P2Y purinoceptor 6 (P2ry6), Mus musculus

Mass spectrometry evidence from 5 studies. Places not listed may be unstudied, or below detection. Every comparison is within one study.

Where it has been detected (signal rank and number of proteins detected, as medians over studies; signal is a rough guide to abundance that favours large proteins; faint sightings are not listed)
  visceral adipose tissue [#2200 of 8700 (1 study)]
  CD8+ T cells [#5000 of 7700 (1 study)]

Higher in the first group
  membrane fraction of bone marrow cells from INR leukemic mice co-cultured with bone marrow endothelial cells; Compound 27 Elovl1 inhibitor (7 days) vs vehicle: 1.9× (n=3)

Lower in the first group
  membrane fraction of bone marrow cells from INR leukemic mice cultured ex vivo; methyl beta-cyclodextrin (24 h) vs vehicle: 1.5× (n=3)
  cortical membrane fraction of female B6C3F1/J mice, reconstituted in peptidiscs; APP transgenic vs wild type, both vehicle-treated: 1.8× (n=3)
  immortalized adult-derived mouse microglial (IMG) cells; LPS (24 h) vs untreated, in wild type cells: 1.8× (n=3)